# RAB3D, member RAS oncogene family (RAB3D) in Chlorocebus sabaeus

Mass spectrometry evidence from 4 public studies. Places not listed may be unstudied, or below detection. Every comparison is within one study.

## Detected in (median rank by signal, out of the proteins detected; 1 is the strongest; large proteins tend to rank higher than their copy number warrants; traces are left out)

• COS-7 cells | no. 1400 of 7900 (1 study)
• Vero E6 cells | no. 2600 of 5100 (2 studies)
• Vero E6 cells (Chlorocebus sabaeus with Severe acute respiratory syndrome coronavirus 2) | no. 2600 of 4400 (3 studies, 2100 to 2800)